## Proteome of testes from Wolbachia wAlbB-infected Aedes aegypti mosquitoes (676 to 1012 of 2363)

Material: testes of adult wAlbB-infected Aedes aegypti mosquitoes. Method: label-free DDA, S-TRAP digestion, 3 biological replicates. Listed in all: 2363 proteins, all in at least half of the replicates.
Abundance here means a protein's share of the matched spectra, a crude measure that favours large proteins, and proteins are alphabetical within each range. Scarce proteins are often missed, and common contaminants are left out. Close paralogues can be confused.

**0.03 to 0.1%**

| gene | description |
| --- | --- |
| 110673999 | Uncharacterized protein |
| 110674695 | Histone H2A/H2B/H3 domain-containing protein |
| 110675421 | Histone H2A/H2B/H3 domain-containing protein |
| 110675429 | Uncharacterized protein |
| 110675613 | Uncharacterized protein |
| 110676292 | Uncharacterized protein |
| 110676642 | Uncharacterized protein |
| 110676788 | Cysteinylglycine-S-conjugate dipeptidase |
| 110676831 | Large ribosomal subunit protein uL16 |
| 110676896 | DUF4485 domain-containing protein |
| 110677031 | Coatomer subunit gamma |
| 110677712 | AAA+ ATPase domain-containing protein |
| 110679567 | Cilia- and flagella-associated protein 58 central coiled coil domain-containing protein |
| 110679868 | Putative 52k active chromatin boundary protein |
| 110679879 | Uncharacterized protein |
| 110680475 | Small ribosomal subunit protein uS10 |
| 110680584 | Troponin t, invertebrate |
| 110680778 | Activator of Hsp90 ATPase AHSA1-like N-terminal domain-containing protein |
| 110681519 | Cysteine and histidine-rich domain-containing protein 1-like |
| 23687632 | Uncharacterized protein |
| 23687683 | Hypoxia up-regulated protein 1 |
| 23687839 | CCHC-type zinc finger nucleic acid binding protein |
| 33307558 | Cytochrome c oxidase subunit 2 |
| 5563646 | 40S ribosomal protein S25 |
| 5563654 | SUMO-activating enzyme subunit 1 |
| 5563664 | Ubiquitin-like domain-containing protein |
| 5563717 | acid phosphatase |
| 5563742 | Uncharacterized protein |
| 5563951 | Uncharacterized protein |
| 5563960 | Uncharacterized protein |
| 5564078 | Uncharacterized protein |
| 5564138 | Uncharacterized protein |
| 5564200 | Glycerophosphocholine phosphodiesterase GPCPD1 |
| 5564225 | Ribose-phosphate pyrophosphokinase 2 |
| 5564226 | Small ribosomal subunit protein eS17 |
| 5564231 | Microtubule-associated protein |
| 5564317 | 26S proteasome non-ATPase regulatory subunit 4 |
| 5564392 | CDGSH iron-sulfur domain-containing protein 2 homologue |
| 5564510 | Cytochrome b5-related protein |
| 5564517 | Translin |
| 5564549 | Poly(A) RNA polymerase mitochondrial-like central palm domain-containing protein |
| 5564593 | Valine--tRNA ligase |
| 5564636 | Eukaryotic translation initiation factor 4C |
| 5564749 | Uncharacterized protein |
| 5564750 | Uncharacterized protein |
| 5564756 | Uncharacterized protein |
| 5564871 | AP-2 complex subunit alpha |
| 5564972 | Translocon Sec61/SecY plug domain-containing protein |
| 5565118 | Alpha-aminoadipic semialdehyde synthase, mitochondrial |
| 5565132 | COP9 signalosome complex subunit 5 |
| 5565159 | Phenylalanine--tRNA ligase beta subunit |
| 5565298 | Uncharacterized protein |
| 5565440 | Uncharacterized protein |
| 5565541 | Uncharacterized protein |
| 5565612 | Uncharacterized protein |
| 5565614 | Uncharacterized protein |
| 5565637 | 26S proteasome non-ATPase regulatory subunit 13 |
| 5565782 | Uncharacterized protein |
| 5565788 | Major facilitator superfamily (MFS) profile domain-containing protein |
| 5566028 | Uncharacterized protein |
| 5566059 | Cytochrome b-c1 complex subunit 8 |
| 5566172 | Uncharacterized protein |
| 5566173 | DM10 domain-containing protein |
| 5566633 | BSD domain-containing protein |
| 5566654 | NADH:ubiquinone oxidoreductase NDUFV2/24 kDa subunit |
| 5566668 | Succinate--CoA ligase |
| 5566699 | Calcium-transporting ATPase |
| 5566722 | Flotillin-1 |
| 5566808 | Uncharacterized protein |
| 5566843 | Large ribosomal subunit protein eL33 |
| 5567126 | Vinculin |
| 5567131 | Activator of Hsp90 ATPase AHSA1-like N-terminal domain-containing protein |
| 5567167 | MICOS complex subunit |
| 5567242 | Uncharacterized protein |
| 5567330 | Ciliary microtubule inner protein 2A-C-like domain-containing protein |
| 5567368 | Coatomer subunit beta' |
| 5567399 | Nuclear protein localization protein 4 homolog |
| 5567446 | Gelsolin-like domain-containing protein |
| 5567454 | Uncharacterized protein |
| 5567500 | 39S ribosomal protein L12, mitochondrial |
| 5567583 | TOG domain-containing protein |
| 5567616 | Strictosidine synthase conserved region domain-containing protein |
| 5567637 | Uncharacterized protein |
| 5567928 | N-acetyl-D-glucosamine kinase |
| 5567942 | Uncharacterized protein |
| 5567954 | Tektin |
| 5567972 | leucine--tRNA ligase |
| 5567996 | Proteasome subunit beta |
| 5568011 | Lon protease homolog, mitochondrial |
| 5568150 | Asparagine--tRNA ligase, cytoplasmic |
| 5568472 | ATP-dependent 6-phosphofructokinase |
| 5568474 | Uncharacterized protein |
| 5568500 | Ubiquitination factor E4 |
| 5568509 | Uncharacterized protein |
| 5568537 | Cell adhesion molecule |
| 5568671 | BSD domain-containing protein |
| 5568725 | Uncharacterized protein |
| 5568734 | BCL2-associated athanogene 6 |
| 5568802 | Uncharacterized protein |
| 5568862 | Ubiquilin-like protein |
| 5568867 | Cullin family profile domain-containing protein |
| 5569005 | Uncharacterized protein |
| 5569014 | dynamin GTPase |
| 5569076 | RNA helicase |
| 5569083 | Major facilitator superfamily (MFS) profile domain-containing protein |
| 5569141 | UDP-glucose 4-epimerase |
| 5569147 | Uncharacterized protein |
| 5569280 | Vesicle transport protein USE1 |
| 5569443 | SMB domain-containing protein |
| 5569499 | DNA polymerase alpha subunit B |
| 5569521 | Uncharacterized protein |
| 5569591 | Potein tyrosine phosphatase SHP1 |
| 5569700 | small monomeric GTPase |
| 5569705 | Uncharacterized protein |
| 5569899 | Uncharacterized protein |
| 5569948 | AAA+ ATPase domain-containing protein |
| 5569984 | Hyaluronan/mRNA-binding protein domain-containing protein |
| 5570072 | Coiled-coil domain-containing protein 39 |
| 5570244 | Large ribosomal subunit protein eL6 |
| 5570318 | RNA-binding protein musashi/mRNA cleavage and polyadenylation factor I complex subunit HRP1 |
| 5570323 | Uncharacterized protein |
| 5570396 | Uncharacterized protein |
| 5570429 | Thioredoxin domain-containing protein |
| 5570456 | Neuronal cell adhesion molecule |
| 5570507 | DIS3-like exonuclease 2 |
| 5570597 | Mitochondrial import inner membrane translocase subunit TIM44 |
| 5570663 | Calcyphosine-like calmodulin domain |
| 5570810 | Acyl-coenzyme A oxidase |
| 5570891 | Fasciclin |
| 5570924 | Uncharacterized protein |
| 5570999 | Exportin-2 |
| 5571310 | Uncharacterized protein |
| 5571388 | Cilia- and flagella-associated protein 52 |
| 5571413 | Ubiquitin fusion degradation protein 1 homolog |
| 5571444 | Putative nuclear transport receptor ranbp7/ranbp8 importin beta superfamily |
| 5571450 | NADH dehydrogenase [ubiquinone] 1 beta subcomplex subunit 5, mitochondrial |
| 5571571 | S-phase kinase-associated protein 1 |
| 5571584 | Uncharacterized protein |
| 5571586 | Uncharacterized protein |
| 5571735 | Mitochondrial cytochrome c oxidase subunit VIC |
| 5571789 | RAB family GTPase |
| 5571804 | 3-hydroxyacyl-CoA dehydrogenase type-2 |
| 5571907 | NADH dehydrogenase [ubiquinone] 1 alpha subcomplex subunit 9, mitochondrial |
| 5572193 | Receptor expression-enhancing protein |
| 5572256 | Signal transducer and activator of transcription |
| 5572366 | Endophilin-A |
| 5572470 | Large ribosomal subunit protein uL13 |
| 5572494 | Pyrroline-5-carboxylate reductase |
| 5572552 | 26S protease (S4) regulatory subunit, putative |
| 5572647 | Paramyosin |
| 5572650 | NADH dehydrogenase [ubiquinone] 1 beta subcomplex subunit 10 |
| 5572695 | Uncharacterized protein |
| 5572929 | Uncharacterized protein |
| 5572947 | Uncharacterized protein |
| 5572994 | Uncharacterized protein |
| 5573091 | Uncharacterized protein |
| 5573175 | Adaptor protein pacsin |
| 5573178 | Uncharacterized protein |
| 5573217 | 40S ribosomal protein S12 |
| 5573395 | Mitochondrial-processing peptidase subunit alpha |
| 5573494 | C3H1-type domain-containing protein |
| 5573557 | Glucosidase II subunit alpha |
| 5573562 | Uncharacterized protein |
| 5573581 | FAD/NAD(P)-binding domain-containing protein |
| 5573650 | Uncharacterized protein |
| 5573790 | Translocon Sec61/SecY plug domain-containing protein |
| 5573872 | RNA helicase |
| 5573976 | Isopropylmalate dehydrogenase-like domain-containing protein |
| 5573995 | Uncharacterized protein |
| 5574015 | Troponin I |
| 5574066 | L-type lectin-like domain-containing protein |
| 5574076 | Uncharacterized protein |
| 5574167 | ABC transporter domain-containing protein |
| 5574385 | Uncharacterized protein |
| 5574398 | Sorbitol dehydrogenase |
| 5574682 | Epoxide hydrolase |
| 5574929 | Eukaryotic translation initiation factor 2 subunit 2 |
| 5574976 | Thioredoxin domain-containing protein |
| 5575037 | 60S ribosomal protein L27 |
| 5575103 | Importin subunit alpha |
| 5575109 | AP complex subunit beta |
| 5575242 | Uncharacterized protein |
| 5575278 | glutathione transferase |
| 5575412 | Poly [ADP-ribose] polymerase |
| 5575496 | FACT complex subunit |
| 5575706 | L-lactate dehydrogenase |
| 5575707 | RNA helicase |
| 5575715 | Elongation initiation factor 5C |
| 5575828 | 26S proteasome regulatory chain 4 |
| 5575910 | Uncharacterized protein |
| 5575931 | Aldehyde dehydrogenase domain-containing protein |
| 5575951 | Macro domain-containing protein |
| 5576030 | Uncharacterized protein |
| 5576045 | peptidylprolyl isomerase |
| 5576067 | Uncharacterized protein |
| 5576268 | Uncharacterized protein |
| 5576285 | TIP41-like protein |
| 5576287 | Delta(3,5)-Delta(2,4)-dienoyl-CoA isomerase, mitochondrial |
| 5576353 | Mitochondrial NADH dehydrogenase (Ubiquinone) 1 alpha subcomplex |
| 5576354 | Uncharacterized protein |
| 5576406 | Histone H2A |
| 5576571 | Deoxyuridine 5'-triphosphate nucleotidohydrolase |
| 5576594 | Protein Mo25 |
| 5576678 | ABC transporter domain-containing protein |
| 5576784 | Glycine N-methyltransferase |
| 5576861 | Uncharacterized protein |
| 5576894 | Uncharacterized protein |
| 5576975 | Uncharacterized protein |
| 5577034 | 60S ribosomal protein L11 |
| 5577042 | DRBM domain-containing protein |
| 5577071 | Clathrin coat associated protein ap-50 |
| 5577193 | FK506-binding protein |
| 5577214 | Coatomer subunit alpha |
| 5577308 | 10 kDa heat shock protein, mitochondrial |
| 5577411 | NADP-dependent oxidoreductase domain-containing protein |
| 5577439 | Serine/threonine-protein phosphatase |
| 5577484 | Probable ATP-dependent RNA helicase spindle-E |
| 5577509 | Uncharacterized protein |
| 5577545 | MIF4G domain-containing protein |
| 5577678 | Calcyclin-binding protein |
| 5577779 | Serrate RNA effector molecule homolog |
| 5577816 | polo kinase |
| 5578008 | Signal recognition particle subunit SRP72 |
| 5578206 | Peptidyl-prolyl cis-trans isomerase |
| 5578265 | Uncharacterized protein |
| 5578276 | Uncharacterized protein |
| 5578313 | Ribosomal protein S5 |
| 5578443 | Mitochondrial proton/calcium exchanger protein |
| 5578686 | Small glutamine-rich tetratricopeptide repeat (TPR)-containing protein |
| 5578927 | Nucleoplasmin core domain-containing protein |
| 5578943 | V-type proton ATPase subunit a |
| 5579025 | methylcrotonoyl-CoA carboxylase |
| 5579041 | Protein transport protein Sec61 subunit beta |
| 5579076 | Histone H2B |
| 5579078 | Histone H2B |
| 5579263 | Ubiquitin-conjugating enzyme E2 |
| 5579517 | Uncharacterized protein |
| 5579525 | Large ribosomal subunit protein uL11 |
| 5579822 | Lysosomal Pro-X carboxypeptidase |
| 5579966 | Nuclear pore complex protein Nup98-Nup96 |
| 5579977 | NEDD8-activating enzyme E1 regulatory subunit |
| 5580058 | Ras-related protein Rab-10 |
| 5580070 | Obg-like ATPase 1 |
| A0A1S4F2V5 | Cathepsin L-like peptidase |
| AAEL007945 | Eukaryotic translation initiation factor 3 subunit H |
| AAEL009617 | Eukaryotic translation initiation factor 3 subunit L |
| AAEL012279 | Eukaryotic translation initiation factor 3 subunit J |
| Ars2 | Serrate RNA effector molecule homolog |
| COII | Cytochrome c oxidase subunit 2 |
| Gnpda1 | Glucosamine-6-phosphate deaminase |
| KAT | Kynurenine aminotransferase |
| Q1HRL7 | Odorant-binding protein 22 |
| RpL23-A | Large ribosomal subunit protein uL14 |
| RpL38 | Large ribosomal subunit protein eL38 |
| spn-E | Probable ATP-dependent RNA helicase spindle-E |

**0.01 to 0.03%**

| gene | protein |
| --- | --- |
| 110674160 | Rna-binding protein cabeza |
| 110675640 | Uncharacterized protein |
| 110675839 | MSP domain-containing protein |
| 110676030 | Coatomer subunit epsilon |
| 110676462 | Uncharacterized protein |
| 110678190 | Uncharacterized protein |
| 110678498 | Putative gamma-interferon inducible lysosomal thiol reductase |
| 110680700 | Histone H2A |
| 110680701 | Histone H2A |
| 110681189 | Thioredoxin domain-containing protein |
| 110681315 | Superoxide dismutase |
| 110681333 | MMS19 nucleotide excision repair protein |
| 23687788 | Eukaryotic peptide chain release factor GTP-binding subunit |
| 5563713 | Uncharacterized protein |
| 5563966 | Glucose-methanol-choline oxidoreductase N-terminal domain-containing protein |
| 5564232 | E2 ubiquitin-conjugating enzyme |
| 5564397 | Dynein regulatory complex subunit 4 |
| 5564589 | Cysteine--tRNA ligase, cytoplasmic |
| 5565050 | Coatomer subunit beta |
| 5565255 | Aldehyde dehydrogenase domain-containing protein |
| 5565282 | glutaryl-CoA dehydrogenase (ETF) |
| 5565330 | NAD(P)-binding domain-containing protein |
| 5565513 | glycogenin glucosyltransferase |
| 5565854 | serine--tRNA ligase |
| 5566192 | Zinc-hook domain-containing protein |
| 5566450 | PDZ domain-containing protein |
| 5566978 | COP9 signalosome complex subunit 2 |
| 5567109 | MI domain-containing protein |
| 5567118 | Uncharacterized protein |
| 5567575 | N-myc downstream regulated |
| 5568028 | S-(hydroxymethyl)glutathione dehydrogenase |
| 5568190 | Ribosome maturation protein SBDS |
| 5568234 | Uncharacterized protein |
| 5568239 | Cytokine-like nuclear factor N-PAC |
| 5568261 | Uroporphyrinogen decarboxylase |
| 5568289 | Iron-sulfur clusters transporter ABCB7, mitochondrial |
| 5568366 | Malic enzyme |
| 5568465 | Small ribosomal subunit protein eS28 |
| 5568502 | Ensconsin |
| 5568586 | ABC transporter domain-containing protein |
| 5568602 | Prefoldin subunit 6 |
| 5569092 | Cullin-5 |
| 5569097 | Uncharacterized protein |
| 5569144 | Mitochondrial import receptor subunit tom20 |
| 5569338 | Actin-related protein 2/3 complex subunit |
| 5569604 | EF-hand domain-containing protein |
| 5570020 | Complex III subunit 9 |
| 5570559 | 2-oxoisovalerate dehydrogenase subunit alpha |
| 5571045 | Uncharacterized protein |
| 5571126 | Protein transport protein Sec31A |
| 5571900 | small monomeric GTPase |
| 5572076 | VWFC domain-containing protein |
| 5572119 | palmitoyl-protein hydrolase |
| 5572581 | Small nuclear ribonucleoprotein Sm D2 |
| 5572595 | RNA helicase |
| 5573011 | Phosphatidate cytidylyltransferase |
| 5573059 | Uncharacterized protein |
| 5573221 | Uncharacterized protein |
| 5573478 | SD-repeat containing protein B domain-containing protein |
| 5573522 | Uncharacterized protein |
| 5573862 | Uncharacterized protein |
| 5573954 | Uncharacterized protein |
| 5575201 | Putative cop9 signalosome complex subunit |
| 5575232 | Nuclear pore protein |
| 5575273 | Eukaryotic peptide chain release factor subunit 1 |
| 5575539 | Uncharacterized protein |
| 5576914 | Uncharacterized protein |
| 5577334 | MMS19 nucleotide excision repair protein |
| 5577482 | NADH-cytochrome b5 reductase |
| 5577524 | Fatty acid desaturase domain-containing protein |
| 5577687 | Translocon-associated protein subunit delta |
| 5577974 | Adhesion regulating molecule 1 (110 kda cell membrane glycoprotein) |
| 5578031 | Uncharacterized protein |
| 5578461 | Histone H2A |
| 5578608 | Uncharacterized protein |
| 5579027 | ClpX-type ZB domain-containing protein |
| 5579902 | Tyrosine--tRNA ligase |
| 5580009 | Uncharacterized protein |
| 5580330 | Dolichyl-diphosphooligosaccharide--protein glycosyltransferase subunit 1 |
| AAEL006684 | Cytokine-like nuclear factor N-PAC |
| AAEL013144 | Eukaryotic translation initiation factor 3 subunit I |
| PCNA | Proliferating cell nuclear antigen |